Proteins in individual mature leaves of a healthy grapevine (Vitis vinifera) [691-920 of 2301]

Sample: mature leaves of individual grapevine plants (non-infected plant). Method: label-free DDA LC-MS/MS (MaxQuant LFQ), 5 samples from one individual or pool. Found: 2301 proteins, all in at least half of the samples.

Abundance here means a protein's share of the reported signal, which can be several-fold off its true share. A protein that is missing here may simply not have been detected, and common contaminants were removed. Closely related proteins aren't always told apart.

Glycosyltransferase (VIT_00s0324g00060): 63 ppm; Peroxidase (VIT_18s0001g06850): 63 ppm; NAD-dependent epimerase/dehydratase domain-containing protein (VIT_04s0008g01190): 62 ppm; Glycosyltransferase (VIT_06s0004g06390): 62 ppm; Major facilitator superfamily (MFS) profile domain-containing protein (GSVIVT00014605001): 62 ppm; 40S ribosomal protein S27 (VITISV_040920): 62 ppm; K Homology domain-containing protein (VIT_04s0008g00820): 62 ppm; RRM domain-containing protein (VIT_06s0004g04340): 62 ppm; alanine transaminase (VIT_09s0002g00340): 62 ppm; phosphoenolpyruvate carboxykinase (ATP) (VIT_16s0039g01680): 61 ppm; Heme-binding-like protein, chloroplastic (VIT_11s0016g04690): 61 ppm; RNA helicase (VIT_04s0008g01000): 61 ppm; Coatomer subunit gamma (VIT_03s0063g02450): 61 ppm; Remorin (VIT_16s0050g00080): 61 ppm; non-specific serine/threonine protein kinase (VITISV_043709): 61 ppm; Glutathione S-transferase (VIT_01s0026g01340): 61 ppm; UDP-glucose 4-epimerase (VIT_02s0025g01580): 61 ppm; Uncharacterized protein (VITISV_023381): 61 ppm; Epimerase family protein SDR39U1-like, chloroplastic (VIT_03s0038g00740): 60 ppm; CASP-like protein 1D1 (VIT_05s0020g01830): 60 ppm; Calreticulin (VIT_14s0060g01290): 60 ppm; 50S ribosomal protein L21, chloroplastic (VIT_15s0046g02910): 60 ppm; Cytochrome b559 subunit beta (psbF): 60 ppm; Beta-glucosidase-like SFR2, chloroplastic (VIT_05s0077g00550): 60 ppm; Uncharacterized protein (hppA): 60 ppm; 4-coumarate--CoA ligase (VITISV_000975): 59 ppm; Alpha-1,4 glucan phosphorylase (VIT_14s0108g01560): 59 ppm; Aconitate hydratase (VIT_00s0264g00030): 59 ppm; C2 domain-containing protein (VIT_15s0046g03030): 59 ppm.
Uroporphyrinogen decarboxylase (VIT_13s0067g02450): 59 ppm; Elongation factor 1-gamma (VIT_12s0035g01130): 59 ppm; Actin-97 (VIT_08s0007g06520): 58 ppm; PROP1-like PPR domain-containing protein (VITISV_038780): 58 ppm; Xanthoxin dehydrogenase (VIT_13s0019g01010): 58 ppm; Peptidase M48 domain-containing protein (VIT_14s0068g02070): 58 ppm; NAD(P)H-quinone oxidoreductase subunit K, chloroplastic (ndhK): 58 ppm; Prohibitin (VIT_14s0171g00430): 58 ppm; NAD(P)-binding domain-containing protein (VIT_04s0008g07400): 58 ppm; ThiC-associated domain-containing protein (VIT_06s0004g06130): 57 ppm; Elongation factor 1-alpha (VIT_08s0040g02330): 57 ppm; DUF538 domain-containing protein (VIT_14s0060g00900): 57 ppm; RNA helicase (VIT_06s0080g00550): 57 ppm; D-glycerate 3-kinase, chloroplastic (VIT_09s0002g05200): 57 ppm; Phosphoinositide phospholipase C (VIT_13s0067g00900): 57 ppm; AB hydrolase-1 domain-containing protein (VIT_07s0151g00860): 57 ppm; Protein translocase subunit SecA (VIT_07s0005g02610): 57 ppm; beta-galactosidase (VIT_13s0067g03000): 57 ppm; Uncharacterized protein (VIT_06s0004g08260): 57 ppm; Serine hydroxymethyltransferase (VIT_04s0008g00770): 57 ppm; ATP-dependent Clp protease proteolytic subunit (VIT_03s0091g00700): 56 ppm; Heat shock cognate 70 kDa protein (VIT_06s0004g04470): 56 ppm; Small ribosomal subunit protein uS8c (rps8): 56 ppm; Proteasome subunit beta type (VIT_15s0048g00900): 56 ppm; Glycosyltransferase (GT3): 56 ppm; DUF3700 domain-containing protein (VITISV_028800): 56 ppm; Polyadenylate-binding protein (VIT_18s0001g10170): 56 ppm; Tetraspanin-8 (VIT_11s0037g01130): 55 ppm; Dynamin-related protein 3A (VIT_03s0038g00970): 55 ppm.
DJ-1/PfpI domain-containing protein (VIT_19s0014g01520): 55 ppm; Protein curvature thylakoid 1B, chloroplastic (VIT_15s0048g02500): 55 ppm; Eukaryotic translation initiation factor 3 subunit F (VIT_13s0019g03470): 54 ppm; cysteine desulfurase (VIT_00s0199g00170): 54 ppm; UspA domain-containing protein (WSK_1030): 54 ppm; protein-serine/threonine phosphatase (VIT_16s0098g01650): 54 ppm; Proteasome subunit beta (VIT_06s0004g03190): 54 ppm; chitinase (VIT_15s0046g01570): 54 ppm; Triosephosphate isomerase, cytosolic (VIT_13s0019g01090): 54 ppm; Small ribosomal subunit protein uS5 C-terminal domain-containing protein (VIT_00s0838g00020): 54 ppm; Eukaryotic translation initiation factor 3 subunit B (VIT_04s0008g07070): 54 ppm; KOW domain-containing protein (VITISV_001956): 54 ppm; anthranilate phosphoribosyltransferase (VIT_17s0000g08660): 53 ppm; RRM domain-containing protein (VIT_19s0014g01570): 53 ppm; 40S ribosomal protein S4 (VIT_06s0004g07150): 53 ppm; ABC transporter G family member 7 (VIT_01s0011g04670): 53 ppm; Membrane metalloprotease ARASP, chloroplastic (VIT_12s0059g00710): 53 ppm; WIT1/2 N-terminal helical bundle domain-containing protein (VITISV_033286): 53 ppm; MD-2-related lipid-recognition domain-containing protein (VIT_08s0032g01020): 53 ppm; ABC transporter domain-containing protein (VIT_13s0084g00110): 53 ppm; Uncharacterized protein (VIT_14s0108g00460): 53 ppm; Large ribosomal subunit protein uL13c (VIT_19s0014g00400): 53 ppm; RRM domain-containing protein (VIT_02s0012g01420): 53 ppm; UDP-glycosyltransferase 83A1 (VIT_14s0068g00500): 52 ppm; 2-carboxy-D-arabinitol-1-phosphatase (VIT_00s0265g00010): 52 ppm; MORF/ORRM1/DAG-like MORF domain-containing protein (VIT_19s0014g04710): 52 ppm; RRM domain-containing protein (VIT_07s0005g03980): 52 ppm; dihydropyrimidine dehydrogenase (NADP(+)) (VITISV_038955): 52 ppm; Selenoprotein H (VITISV_008125): 52 ppm.
Proteasome subunit alpha type (VIT_09s0002g00980): 52 ppm; Translation initiation factor IF-3 (VIT_11s0037g00520): 52 ppm; Uncharacterized protein (VITISV_007322): 51 ppm; Ras-related protein RABH1b (VITISV_014840): 51 ppm; Elongation factor Tu (VIT_07s0104g00600): 51 ppm; RRM domain-containing protein (VIT_05s0049g01930): 51 ppm; RRM domain-containing protein (VIT_16s0039g01860): 51 ppm; 60S ribosomal protein L37a (VIT_02s0012g00100): 50 ppm; Pectinesterase (VIT_11s0016g00290): 50 ppm; 60S ribosomal protein L6 (VIT_13s0064g01390): 50 ppm; Patellin-3 (VITISV_013162): 50 ppm; Cytochrome c oxidase subunit 5b-2, mitochondrial (COX5b.1): 50 ppm; RRM domain-containing protein (VIT_08s0032g01180): 50 ppm; soluble epoxide hydrolase (VIT_07s0005g00700): 50 ppm; NAD-dependent epimerase/dehydratase domain-containing protein (VIT_06s0004g02380): 49 ppm; 60S ribosomal protein L8 (VIT_04s0023g03210): 49 ppm; NAD(P)H-quinone oxidoreductase subunit 1, chloroplastic (ndhA): 49 ppm; Nuclear transport factor 2 domain-containing protein (VIT_01s0010g03790): 49 ppm; Proteasome subunit beta type (VIT_18s0001g02260): 49 ppm; Protein TIC 40, chloroplastic (VIT_18s0041g01360): 49 ppm; ATP-dependent Clp protease proteolytic subunit (VIT_00s0204g00220): 49 ppm; SHSP domain-containing protein (VIT_12s0028g01390): 49 ppm; C2 domain-containing protein (VIT_01s0011g05230): 49 ppm; Uncharacterized protein (VIT_03s0038g02130): 49 ppm; NAD(P)H-quinone oxidoreductase subunit J, chloroplastic (ndhJ): 49 ppm; Serpin domain-containing protein (VITISV_021647): 49 ppm; Heat shock cognate 70 kDa protein (VIT_06s0004g04510): 49 ppm; Rhodanese domain-containing protein (VIT_08s0007g06200): 48 ppm; Glycosyltransferase (VIT_12s0034g00130): 48 ppm.
Methylenetetrahydrofolate reductase (VITISV_016119): 48 ppm; Porphobilinogen deaminase, chloroplastic (VIT_00s0759g00010): 48 ppm; Carboxymethylenebutenolidase homolog (VIT_18s0041g00350): 48 ppm; Histone deacetylase (VIT_04s0044g01510): 48 ppm; Basic endochitinase (CHIT1B): 48 ppm; HP domain-containing protein (VIT_11s0052g00670): 48 ppm; Uncharacterized protein (VIT_05s0094g01380): 48 ppm; ERBB-3 BINDING PROTEIN 1 (VIT_06s0004g06870): 48 ppm; Peptidyl-prolyl cis-trans isomerase (VIT_06s0004g06610): 47 ppm; CBS domain-containing protein CBSCBSPB3 (VIT_07s0031g02750): 47 ppm; Sulfurtransferase (VIT_19s0085g00260): 47 ppm; NADP-dependent oxidoreductase domain-containing protein (VIT_14s0030g02020): 47 ppm; NAD-dependent epimerase/dehydratase domain-containing protein (VIT_07s0005g04440): 47 ppm; Beta-galactosidase (VIT_09s0002g02290): 47 ppm; glycerol kinase (VITISV_037711): 47 ppm; Rubredoxin-like domain-containing protein (VIT_17s0000g00110): 47 ppm; Protein CHUP1, chloroplastic (VITISV_020008): 47 ppm; Heat shock cognate 70 kDa protein (VIT_08s0007g00130): 47 ppm; RNA-polymerase II-associated protein 3-like C-terminal domain-containing protein (VITISV_012725): 47 ppm; polyribonucleotide nucleotidyltransferase (VIT_08s0056g01420): 47 ppm; S-methyl-5-thioribose kinase (VIT_03s0091g00080): 46 ppm; Translocon-associated protein subunit alpha (VIT_03s0038g01820): 46 ppm; Light-harvesting complex-like protein OHP2, chloroplastic (VIT_18s0072g00120): 46 ppm; Cell division cycle protein 48-like (VIT_17s0000g08890): 46 ppm; 40S ribosomal protein S19-3 (VIT_17s0000g06980): 46 ppm; Methyltransferase type 11 domain-containing protein (VITISV_005967): 46 ppm; RRM domain-containing protein (VIT_15s0048g02560): 46 ppm; Nascent polypeptide-associated complex subunit beta (VIT_17s0053g00620): 46 ppm; Eukaryotic translation initiation factor 3 subunit I (VIT_01s0011g06630): 46 ppm.
Bifunctional aspartate aminotransferase and glutamate/aspartate-prephenate aminotransferase (VIT_07s0031g00980): 46 ppm; Peroxisomal membrane protein 11C (VIT_15s0048g01890): 46 ppm; K Homology domain-containing protein (VIT_01s0026g02650): 46 ppm; signal-recognition-particle GTPase (VIT_08s0007g03160): 45 ppm; Universal stress protein PHOS32 (VIT_08s0007g01430): 45 ppm; 60S acidic ribosomal protein P3 (VITISV_010073): 45 ppm; Proteasome subunit alpha type (VIT_03s0038g02300): 45 ppm; Strictosidine synthase conserved region domain-containing protein (VIT_06s0009g00850): 45 ppm; Ras-related protein RABB1c (VIT_12s0057g01470): 45 ppm; EF-hand domain-containing protein (VIT_13s0156g00120): 45 ppm; Proteasome subunit beta (VIT_07s0151g00690): 45 ppm; NADP-dependent oxidoreductase domain-containing protein (VIT_08s0007g01040): 45 ppm; 50S ribosomal protein L19, chloroplastic (VIT_00s0616g00020): 45 ppm; Adenylyl cyclase-associated protein (VIT_03s0063g02500): 45 ppm; Peroxidase (VIT_06s0004g01180): 45 ppm; Coatomer subunit delta (VITISV_008875): 45 ppm; Obg-like ATPase 1 (VIT_10s0003g05020): 45 ppm; TBCC domain-containing protein 1 (VIT_08s0007g06190): 45 ppm; Eukaryotic translation initiation factor 3 subunit H (VIT_05s0062g01080): 45 ppm; Cysteine proteinase inhibitor (VIT_06s0009g02230): 45 ppm; Elongation factor 1-alpha (VITISV_018410): 44 ppm; Proteasome subunit beta type (VIT_11s0065g00320): 44 ppm; peptidylprolyl isomerase (VIT_19s0090g01210): 44 ppm; Alcohol dehydrogenase class-III (VIT_07s0005g04600): 44 ppm; Eukaryotic translation initiation factor 3 subunit D (VIT_00s0880g00020): 44 ppm; Peroxidase (VIT_06s0004g01240): 44 ppm; eRF1/Pelota-like N-terminal domain-containing protein (VITISV_036372): 44 ppm; Bet v I/Major latex protein domain-containing protein (VIT_01s0011g05180): 44 ppm; 26S proteasome non-ATPase regulatory subunit 14-like (VIT_18s0001g10820): 43 ppm.
NADH dehydrogenase [ubiquinone] flavoprotein 1, mitochondrial (VIT_19s0027g00780): 43 ppm; Protease Do-like PDZ domain-containing protein (VIT_07s0104g01240): 43 ppm; Protein fatty acid export 2, chloroplastic (VIT_07s0130g00480): 43 ppm; Protoporphyrinogen oxidase (VIT_07s0005g02540): 43 ppm; ABC1 atypical kinase-like domain-containing protein (VIT_13s0067g03210): 43 ppm; Ribosomal RNA small subunit methyltransferase G (VIT_15s0046g02330): 43 ppm; Dolichyl-diphosphooligosaccharide--protein glycosyltransferase subunit 1 (VIT_13s0019g04410): 43 ppm; Small nuclear ribonucleoprotein G (VIT_08s0007g03130): 43 ppm; Thiol protease aleurain-like (VIT_11s0016g01070): 43 ppm; Large ribosomal subunit protein bL9c (VIT_06s0061g00770): 43 ppm; Ras-related protein RABE1c (VIT_13s0019g00520): 43 ppm; Peptidyl-prolyl cis-trans isomerase CYP38-like PsbQ-like domain-containing protein (VIT_19s0014g03350): 42 ppm; 60S ribosomal protein L35a-1 (VIT_08s0007g01670): 42 ppm; Citrate synthase (VIT_12s0142g00610): 42 ppm; 40S ribosomal protein S24 (VIT_14s0030g01620): 42 ppm; monodehydroascorbate reductase (NADH) (VIT_14s0066g01100): 42 ppm; NADP-dependent oxidoreductase domain-containing protein (VITISV_025505): 42 ppm; phosphopyruvate hydratase (VIT_16s0022g01770): 42 ppm; Plastid lipid-associated protein/fibrillin conserved domain-containing protein (VIT_12s0034g01210): 42 ppm; starch synthase (VIT_10s0116g01730): 42 ppm; Protein-L-isoaspartate O-methyltransferase (VIT_17s0000g09690): 42 ppm; Large ribosomal subunit protein uL11c (VIT_02s0025g02890): 42 ppm; AAA+ ATPase domain-containing protein (VIT_14s0108g00590): 41 ppm; Peroxidase 5 (GSVIVT00037159001): 41 ppm; UspA domain-containing protein (VIT_00s0510g00010): 41 ppm; Aldehyde dehydrogenase domain-containing protein (VIT_17s0000g05800): 41 ppm; Stress-response A/B barrel domain-containing protein (VITISV_041107): 41 ppm; Chaperone protein dnaJ A6, chloroplastic (VIT_00s0324g00040): 41 ppm; Uncharacterized protein (VIT_07s0005g00070): 41 ppm.
Small ribosomal subunit protein uS11c (rps11): 41 ppm; Ribosome-recycling factor, chloroplastic (VIT_07s0151g01110): 41 ppm; Vesicle-fusing ATPase (VIT_19s0014g02750): 41 ppm; Mg-protoporphyrin IX chelatase (VIT_10s0003g00890): 41 ppm; UBC core domain-containing protein (VIT_08s0007g02580): 41 ppm; SLH domain-containing protein (VIT_16s0050g00600): 40 ppm; NAD(P)H-quinone oxidoreductase subunit 5, chloroplastic (ndhF): 40 ppm; HMG-Y-related protein A (VIT_01s0011g05360): 40 ppm; Probable glucan 1,3-alpha-glucosidase (VIT_16s0039g01030): 40 ppm; Rhodanese domain-containing protein (VIT_16s0098g01280): 40 ppm; 60S ribosomal protein L22-2 (VIT_05s0077g02290): 40 ppm; K Homology domain-containing protein (VIT_10s0003g03860): 40 ppm; O-fucosyltransferase family protein (VITISV_029752): 40 ppm; Tubulin beta chain (VIT_06s0004g05870): 40 ppm; Sucrose-phosphate synthase (VIT_11s0118g00200): 40 ppm; N-acyl-aliphatic-L-amino acid amidohydrolase (VIT_03s0038g04040): 40 ppm; GTP-binding protein YPTM2 (VIT_16s0013g00520): 40 ppm; Methyltransferase type 11 domain-containing protein (VIT_16s0039g01410): 39 ppm; 40S ribosomal protein S28 (VITISV_030422): 39 ppm; Cell division protein FtsZ-like 1, chloroplastic (VIT_19s0090g01320): 39 ppm; NADH:ubiquinone reductase (non-electrogenic) (VIT_06s0004g06760): 39 ppm; 40S ribosomal protein S15a (VITISV_007037): 39 ppm; Plastid hexose transporter (VIT_14s0006g02720): 39 ppm; NAD-dependent epimerase/dehydratase domain-containing protein (VITISV_003948): 39 ppm; Xaa-Pro aminopeptidase P (VIT_14s0128g00750): 39 ppm; AAA+ ATPase domain-containing protein (VIT_07s0005g05160): 39 ppm; Pyruvate carboxyltransferase domain-containing protein (VIT_05s0124g00390): 39 ppm.